Protein content of parental human 5637 bladder cancer cells [1-286 of 2295]

5637 is a human bladder carcinoma cell line often used as a model of basal-type bladder cancer. The parental, drug-sensitive cells were grown in IMDM with 10% fetal bovine serum without chemotherapy drugs. Whole-cell lysates were measured by data-independent acquisition mass spectrometry, and the line serves as the reference for derivatives selected for gemcitabine, cisplatin or combined resistance.

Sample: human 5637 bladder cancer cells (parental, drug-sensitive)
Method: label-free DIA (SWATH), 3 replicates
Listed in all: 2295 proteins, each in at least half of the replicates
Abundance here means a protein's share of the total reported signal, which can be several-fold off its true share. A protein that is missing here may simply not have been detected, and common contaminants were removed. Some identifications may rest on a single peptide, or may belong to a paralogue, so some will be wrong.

MIF (Macrophage migration inhibitory factor): 59000 ppm; TUBB4B (Tubulin beta-4B chain): 22000 ppm; HMGB1 (High mobility group protein B1): 15000 ppm; FKBP1A (Peptidyl-prolyl cis-trans isomerase FKBP1A): 12000 ppm; SRSF7 (Serine/arginine-rich splicing factor 7): 10000 ppm; RPL22 (Large ribosomal subunit protein eL22): 8900 ppm; PFN1 (Profilin-1): 8400 ppm; RPS24 (Small ribosomal subunit protein eS24): 7400 ppm; PPIA (Peptidyl-prolyl cis-trans isomerase A): 5800 ppm.
H2AC21 (Histone H2A type 2-B): 5600 ppm, detected in 2 of 3; RPL24 (Large ribosomal subunit protein eL24): 5100 ppm; SNRPF (Small nuclear ribonucleoprotein F): 4900 ppm; SRSF6 (Serine/arginine-rich splicing factor 6): 4800 ppm; NME2 (Nucleoside diphosphate kinase B): 4400 ppm; SNRPD2 (Small nuclear ribonucleoprotein Sm D2): 4100 ppm; TPT1 (Translationally-controlled tumor protein): 4100 ppm, detected in 2 of 3; HNRNPH1 (Heterogeneous nuclear ribonucleoprotein H): 4000 ppm; ARPC5 (Actin-related protein 2/3 complex subunit 5): 4000 ppm.
SUB1 (Activated RNA polymerase II transcriptional coactivator p15): 3600 ppm; BANF1 (Barrier-to-autointegration factor): 3400 ppm; DPY30 (Protein dpy-30 homolog): 3300 ppm; EEF1D (Elongation factor 1-delta): 3300 ppm; EEF1B2 (Elongation factor 1-beta): 3300 ppm; CFL1 (Cofilin-1): 3200 ppm; KRT7 (Keratin, type II cytoskeletal 7): 3100 ppm; KHDRBS1 (KH domain-containing, RNA-binding, signal transduction-associated protein 1): 3100 ppm; PCNA (Proliferating cell nuclear antigen): 3100 ppm.
RPS10 (Small ribosomal subunit protein eS10): 2800 ppm; KRT8 (Keratin, type II cytoskeletal 8): 2800 ppm; HMGB2 (High mobility group protein B2): 2700 ppm; HNRNPM (Heterogeneous nuclear ribonucleoprotein M): 2700 ppm; PTGES3 (Prostaglandin E synthase 3): 2600 ppm; KRT19 (Keratin, type I cytoskeletal 19): 2500 ppm; TPM3 (Tropomyosin alpha-3 chain): 2500 ppm; FAM162A (Protein FAM162A): 2400 ppm; CSTB (Cystatin-B): 2200 ppm.
PCBP1 (Poly(rC)-binding protein 1): 2200 ppm; LYPLA1 (Acyl-protein thioesterase 1): 2200 ppm; RPS25 (Small ribosomal subunit protein eS25): 2200 ppm; S100A11 (Protein S100-A11): 2200 ppm; TPM2 (Tropomyosin beta chain): 2100 ppm; SRP14 (Signal recognition particle 14 kDa protein): 2100 ppm; PTMA (Prothymosin alpha): 2100 ppm; PTBP1 (Polypyrimidine tract-binding protein 1): 2100 ppm; UBE2V1 (Ubiquitin-conjugating enzyme E2 variant 1): 2100 ppm.
SFPQ (Splicing factor, proline- and glutamine-rich): 2000 ppm; RPL11 (Large ribosomal subunit protein uL5): 2000 ppm; RPL30 (Large ribosomal subunit protein eL30): 2000 ppm; SNRPD1 (Small nuclear ribonucleoprotein Sm D1): 2000 ppm; EDF1 (Endothelial differentiation-related factor 1): 2000 ppm; MAP2K4 (Dual specificity mitogen-activated protein kinase kinase 4): 2000 ppm; YWHAG (14-3-3 protein gamma): 2000 ppm; PFDN1 (Prefoldin subunit 1): 1900 ppm; RBM14 (RNA-binding protein 14): 1900 ppm.
EEF1G (Elongation factor 1-gamma): 1900 ppm; RPS7 (Small ribosomal subunit protein eS7): 1900 ppm; RACK1 (Small ribosomal subunit protein RACK1): 1900 ppm; RPL27A (Large ribosomal subunit protein uL15): 1900 ppm; HSPA2 (Heat shock-related 70 kDa protein 2): 1900 ppm; PHGDH (D-3-phosphoglycerate dehydrogenase): 1800 ppm; LAMP1 (Lysosome-associated membrane glycoprotein 1): 1800 ppm; PFN2 (Profilin-2): 1800 ppm; RPLP1 (Large ribosomal subunit protein P1): 1800 ppm.
PTMS (Parathymosin): 1800 ppm, detected in 2 of 3; CLNS1A (Methylosome subunit pICln): 1800 ppm; ELAVL1 (ELAV-like protein 1): 1800 ppm; SOD1 (Superoxide dismutase [Cu-Zn]): 1700 ppm; RAN (GTP-binding nuclear protein Ran): 1700 ppm; RPLP0 (Large ribosomal subunit protein uL10): 1700 ppm; HNRNPK (Heterogeneous nuclear ribonucleoprotein K): 1700 ppm; FUBP1 (Far upstream element-binding protein 1): 1700 ppm; RPS6 (Small ribosomal subunit protein eS6): 1700 ppm.
ZNF207 (BUB3-interacting and GLEBS motif-containing protein ZNF207): 1700 ppm; HSPE1 (10 kDa heat shock protein, mitochondrial): 1700 ppm; RPS2 (Small ribosomal subunit protein uS5): 1600 ppm; PABPC1 (Polyadenylate-binding protein 1): 1600 ppm; PSMB7 (Proteasome subunit beta type-7): 1500 ppm, detected in 2 of 3; EIF5A (Eukaryotic translation initiation factor 5A-1): 1500 ppm; RPL37A (Large ribosomal subunit protein eL43): 1500 ppm; HNRNPAB (Heterogeneous nuclear ribonucleoprotein A/B): 1500 ppm; HNRNPH3 (Heterogeneous nuclear ribonucleoprotein H3): 1500 ppm.
FUS (RNA-binding protein FUS): 1500 ppm; NENF (Neudesin): 1500 ppm; RPS26 (Small ribosomal subunit protein eS26): 1500 ppm; RABL3 (Rab-like protein 3): 1400 ppm, detected in 2 of 3; H1-2 (Histone H1.2): 1400 ppm, detected in 2 of 3; STMN1 (Stathmin): 1400 ppm; PPP1R14B (Protein phosphatase 1 regulatory subunit 14B): 1400 ppm; HSPB1 (Heat shock protein beta-1): 1400 ppm; PSMB6 (Proteasome subunit beta type-6): 1400 ppm.
MYL6 (Myosin light polypeptide 6): 1400 ppm; VAT1 (Synaptic vesicle membrane protein VAT-1 homolog): 1400 ppm; CARHSP1 (Calcium-regulated heat-stable protein 1): 1400 ppm; PGK1 (Phosphoglycerate kinase 1): 1400 ppm; RPL38 (Large ribosomal subunit protein eL38): 1400 ppm; S100A9 (Protein S100-A9): 1400 ppm; RANBP1 (Ran-specific GTPase-activating protein): 1400 ppm; RPL19 (Large ribosomal subunit protein eL19): 1400 ppm; ANXA1 (Annexin A1): 1300 ppm.
RPSA (Small ribosomal subunit protein uS2): 1300 ppm; RPL29 (Large ribosomal subunit protein eL29): 1300 ppm, detected in 2 of 3; RPL10 (Large ribosomal subunit protein uL16): 1300 ppm, detected in 2 of 3; DDX5 (Probable ATP-dependent RNA helicase DDX5): 1300 ppm; PRTFDC1 (Phosphoribosyltransferase domain-containing protein 1): 1300 ppm; RPL12 (Large ribosomal subunit protein uL11): 1300 ppm; PPP1CA (Serine/threonine-protein phosphatase PP1-alpha catalytic subunit): 1300 ppm, detected in 2 of 3; HSP90B1 (Endoplasmin): 1300 ppm; RPL21 (Large ribosomal subunit protein eL21): 1300 ppm.
RPL4 (Large ribosomal subunit protein uL4): 1200 ppm; CHLSN (Protein cholesin): 1200 ppm; JPT2 (Jupiter microtubule associated homolog 2): 1200 ppm; PEBP1 (Phosphatidylethanolamine-binding protein 1): 1200 ppm; APRT (Adenine phosphoribosyltransferase): 1200 ppm; PHB2 (Prohibitin-2): 1200 ppm; MINDY1 (Ubiquitin carboxyl-terminal hydrolase MINDY-1): 1200 ppm; ATP6V1G1 (V-type proton ATPase subunit G 1): 1200 ppm; RPS15A (Small ribosomal subunit protein uS8): 1200 ppm.
MDH1 (Malate dehydrogenase, cytoplasmic): 1200 ppm; VBP1 (Prefoldin subunit 3): 1200 ppm; RPS19 (Small ribosomal subunit protein eS19): 1100 ppm; CSNK2B (Casein kinase II subunit beta): 1100 ppm; UBE2N (Ubiquitin-conjugating enzyme E2 N): 1100 ppm; RPLP2 (Large ribosomal subunit protein P2): 1100 ppm; PSMA4 (Proteasome subunit alpha type-4): 1100 ppm; C11orf98 (Uncharacterized protein C11orf98): 1100 ppm; S100A2 (Protein S100-A2): 1100 ppm.
TXNDC17 (Thioredoxin domain-containing protein 17): 1100 ppm; PPP5C (Serine/threonine-protein phosphatase 5): 1100 ppm; RPL5 (Large ribosomal subunit protein uL18): 1100 ppm; ILF2 (Interleukin enhancer-binding factor 2): 1100 ppm; LSM3 (U6 snRNA-associated Sm-like protein LSm3): 1100 ppm; TAX1BP3 (Tax1-binding protein 3): 1100 ppm; HNRNPL (Heterogeneous nuclear ribonucleoprotein L): 1100 ppm; KHSRP (Far upstream element-binding protein 2): 1100 ppm; TFG (Protein TFG): 1100 ppm.
PAFAH1B2 (Platelet-activating factor acetylhydrolase IB subunit alpha2): 1100 ppm; PRDX1 (Peroxiredoxin-1): 1100 ppm; HMGCS1 (Hydroxymethylglutaryl-CoA synthase, cytoplasmic): 1100 ppm; PDIA3 (Protein disulfide-isomerase A3): 1100 ppm; DBN1 (Drebrin): 1100 ppm; PDIA6 (Protein disulfide-isomerase A6): 1100 ppm; RPS20 (Small ribosomal subunit protein uS10): 1000 ppm; DPP7 (Dipeptidyl peptidase 2): 1000 ppm, detected in 2 of 3; FSCN1 (Fascin): 1000 ppm.
COPZ1 (Coatomer subunit zeta-1): 1000 ppm; S100A6 (Protein S100-A6): 1000 ppm; NEDD8 (Ubiquitin-like protein NEDD8): 1000 ppm; TRMT112 (Multifunctional methyltransferase subunit TRM112-like protein): 1000 ppm; DYNLRB1 (Dynein light chain roadblock-type 1): 1000 ppm; GRB2 (Growth factor receptor-bound protein 2): 1000 ppm; RPL31 (Large ribosomal subunit protein eL31): 1000 ppm; PBXIP1 (Pre-B-cell leukemia transcription factor-interacting protein 1): 1000 ppm; FAU (Ubiquitin-like FUBI-ribosomal protein eS30 fusion protein): 1000 ppm.
CUTA (Protein CutA): 990 ppm; JMJD7 (Bifunctional peptidase and (3S)-lysyl hydroxylase JMJD7): 980 ppm; P4HB (Protein disulfide-isomerase): 980 ppm; HSP90AA1 (Heat shock protein HSP 90-alpha): 980 ppm; TBC1D9B (TBC1 domain family member 9B): 980 ppm, detected in 2 of 3; RPL8 (Large ribosomal subunit protein uL2): 980 ppm; RPL36 (Large ribosomal subunit protein eL36): 980 ppm; CDKN2A (Cyclin-dependent kinase inhibitor 2A): 980 ppm; LSM12 (Protein LSM12): 970 ppm.
RPL14 (Large ribosomal subunit protein eL14): 970 ppm; RPL17 (Large ribosomal subunit protein uL22): 970 ppm; HSPA8 (Heat shock cognate 71 kDa protein): 970 ppm; TXNL1 (Thioredoxin-like protein 1): 970 ppm; CRABP2 (Cellular retinoic acid-binding protein 2): 960 ppm; NPM1 (Nucleophosmin): 960 ppm; SNRPC (U1 small nuclear ribonucleoprotein C): 960 ppm; RPL23 (Large ribosomal subunit protein uL14): 960 ppm; NACA4P (Putative nascent polypeptide-associated complex subunit alpha-like protein): 950 ppm.
CCT6A (T-complex protein 1 subunit zeta): 950 ppm; JPT1 (Jupiter microtubule associated homolog 1): 940 ppm; ACP1 (Low molecular weight phosphotyrosine protein phosphatase): 940 ppm; SRSF3 (Serine/arginine-rich splicing factor 3): 930 ppm; S100A8 (Protein S100-A8): 930 ppm; RPL15 (Large ribosomal subunit protein eL15): 930 ppm; YWHAQ (14-3-3 protein theta): 930 ppm; RPL13A (Large ribosomal subunit protein uL13): 930 ppm, detected in 2 of 3; PQBP1 (Polyglutamine-binding protein 1): 930 ppm.
ANP32B (Acidic leucine-rich nuclear phosphoprotein 32 family member B): 920 ppm; EBNA1BP2 (Probable rRNA-processing protein EBP2): 920 ppm; PA2G4 (Proliferation-associated protein 2G4): 910 ppm; UPK1B (Uroplakin-1b): 910 ppm; RPS3A (Small ribosomal subunit protein eS1): 910 ppm; SRP9 (Signal recognition particle 9 kDa protein): 900 ppm, detected in 2 of 3; BCAS2 (Pre-mRNA-splicing factor SPF27): 900 ppm; RPS4X (Small ribosomal subunit protein eS4, X isoform): 900 ppm; RBBP4 (Histone-binding protein RBBP4): 900 ppm.
RPS8 (Small ribosomal subunit protein eS8): 880 ppm; ZNF326 (DBIRD complex subunit ZNF326): 880 ppm; CCT8 (T-complex protein 1 subunit theta): 880 ppm; ANXA5 (Annexin A5): 880 ppm; CHMP5 (Charged multivesicular body protein 5): 880 ppm; HSPA5 (Endoplasmic reticulum chaperone BiP): 880 ppm; EIF3F (Eukaryotic translation initiation factor 3 subunit F): 870 ppm; EIF4H (Eukaryotic translation initiation factor 4H): 870 ppm; PRDX5 (Peroxiredoxin-5, mitochondrial): 840 ppm.
TPD52L2 (Tumor protein D54): 830 ppm; RBMX (RNA-binding motif protein, X chromosome): 820 ppm, detected in 2 of 3; NHERF1 (Na(+)/H(+) exchange regulatory cofactor NHE-RF1): 820 ppm; RPL34 (Large ribosomal subunit protein eL34): 820 ppm, detected in 2 of 3; MAPK1IP1L (MAPK-interacting and spindle-stabilizing protein-like): 810 ppm, detected in 2 of 3; RPS18 (Small ribosomal subunit protein uS13): 810 ppm; ENO1 (Alpha-enolase): 810 ppm; SF3B4 (Splicing factor 3B subunit 4): 810 ppm; ACTBL2 (Beta-actin-like protein 2): 810 ppm.
TMSB4X (Thymosin beta-4): 800 ppm; HNRNPU (Heterogeneous nuclear ribonucleoprotein U): 800 ppm; TCP1 (T-complex protein 1 subunit alpha): 800 ppm; MAT2B (Methionine adenosyltransferase 2 subunit beta): 800 ppm; UCHL5 (Ubiquitin carboxyl-terminal hydrolase isozyme L5): 790 ppm; ARPC4 (Actin-related protein 2/3 complex subunit 4): 790 ppm; KPNA2 (Importin subunit alpha-1): 790 ppm; FKBP3 (Peptidyl-prolyl cis-trans isomerase FKBP3): 790 ppm; PSMB3 (Proteasome subunit beta type-3): 780 ppm.
CCT4 (T-complex protein 1 subunit delta): 780 ppm; GAPDH (Glyceraldehyde-3-phosphate dehydrogenase): 770 ppm; CBR1 (Carbonyl reductase [NADPH] 1): 770 ppm; HNRNPA0 (Heterogeneous nuclear ribonucleoprotein A0): 770 ppm; PAICS (Bifunctional phosphoribosylaminoimidazole carboxylase/phosphoribosylaminoimidazole succinocarboxamide synthetase): 770 ppm; RPL18A (Large ribosomal subunit protein eL20): 750 ppm; TKT (Transketolase): 750 ppm; TXNDC12 (Thioredoxin domain-containing protein 12): 750 ppm; NONO (Non-POU domain-containing octamer-binding protein): 750 ppm.
NAA10 (N-alpha-acetyltransferase 10): 740 ppm; RPL7A (Large ribosomal subunit protein eL8): 740 ppm; CCDC43 (Coiled-coil domain-containing protein 43): 740 ppm; EWSR1 (RNA-binding protein EWS): 740 ppm; NAA50 (N-alpha-acetyltransferase 50): 740 ppm; RCC2 (Protein RCC2): 730 ppm; MAT2A (S-adenosylmethionine synthase isoform type-2): 730 ppm; ADH5 (Alcohol dehydrogenase class-3): 730 ppm; CLTA (Clathrin light chain A): 730 ppm.
PFDN2 (Prefoldin subunit 2): 730 ppm; EIF6 (Eukaryotic translation initiation factor 6): 730 ppm; EIF3I (Eukaryotic translation initiation factor 3 subunit I): 730 ppm; RFC5 (Replication factor C subunit 5): 720 ppm; LMNA (Prelamin-A/C): 720 ppm; MARCKSL1 (MARCKS-related protein): 720 ppm, detected in 2 of 3; PCBP2 (Poly(rC)-binding protein 2): 720 ppm; NPM3 (Nucleoplasmin-3): 720 ppm; MCM7 (DNA replication licensing factor MCM7): 720 ppm.
SKIC3 (Superkiller complex protein 3): 710 ppm; CBX3 (Chromobox protein homolog 3): 710 ppm; CD151 (CD151 antigen): 710 ppm, detected in 2 of 3; ERP29 (Endoplasmic reticulum resident protein 29): 710 ppm; EIF3J (Eukaryotic translation initiation factor 3 subunit J): 710 ppm; RBM12 (RNA-binding protein 12): 700 ppm; CAPZA1 (F-actin-capping protein subunit alpha-1): 700 ppm; HNRNPUL2 (Heterogeneous nuclear ribonucleoprotein U-like protein 2): 690 ppm; RUVBL2 (RuvB-like 2): 690 ppm.
HMGB3 (High mobility group protein B3): 690 ppm; TMSB10 (Thymosin beta-10): 690 ppm; RFC2 (Replication factor C subunit 2): 690 ppm; HNRNPA1 (Heterogeneous nuclear ribonucleoprotein A1): 690 ppm; UBQLN1 (Ubiquilin-1): 680 ppm; EIF4A1 (Eukaryotic initiation factor 4A-I): 680 ppm; ALDH1A3 (Retinaldehyde dehydrogenase 3): 680 ppm; HSP90AB1 (Heat shock protein HSP 90-beta): 680 ppm; PARK7 (Parkinson disease protein 7): 680 ppm.
TARDBP (TAR DNA-binding protein 43): 680 ppm; BTF3 (Transcription factor BTF3): 680 ppm; HNRNPDL (Heterogeneous nuclear ribonucleoprotein D-like): 670 ppm; SMARCC1 (SWI/SNF complex subunit SMARCC1): 670 ppm; PSPC1 (Paraspeckle component 1): 670 ppm; THUMPD3 (tRNA (guanine(6)-N(2))-methyltransferase THUMP3): 670 ppm; RRM2 (Ribonucleoside-diphosphate reductase subunit M2): 670 ppm; TBCA (Tubulin-specific chaperone A): 660 ppm; DDX17 (Probable ATP-dependent RNA helicase DDX17): 660 ppm.
CTSB (Cathepsin B): 650 ppm; RPL32 (Large ribosomal subunit protein eL32): 650 ppm, detected in 2 of 3; U2AF2 (Splicing factor U2AF 65 kDa subunit): 650 ppm; HNRNPA2B1 (Heterogeneous nuclear ribonucleoproteins A2/B1): 650 ppm; DNPH1 (5-hydroxymethyl-dUMP N-hydrolase): 650 ppm; XRCC5 (X-ray repair cross-complementing protein 5): 650 ppm; CDK5 (Cyclin-dependent kinase 5): 650 ppm; RPL23A (Large ribosomal subunit protein uL23): 640 ppm; FASN (Fatty acid synthase): 640 ppm.
UBA1 (Ubiquitin-like modifier-activating enzyme 1): 640 ppm; DAZAP1 (DAZ-associated protein 1): 640 ppm; SRSF1 (Serine/arginine-rich splicing factor 1): 640 ppm; NME1 (Nucleoside diphosphate kinase A): 640 ppm; VTA1 (Vacuolar protein sorting-associated protein VTA1 homolog): 630 ppm; LIN7C (Protein lin-7 homolog C): 630 ppm; POLR1G (DNA-directed RNA polymerase I subunit RPA34): 630 ppm.

The chromatin proteins HMGB1, HMGB2 and BANF1 are prominent, as are many splicing and RNA-binding proteins (SRSF7, SRSF6, PTBP1, SFPQ). Keratins 7, 8 and 19 confirm the epithelial nature of the cells.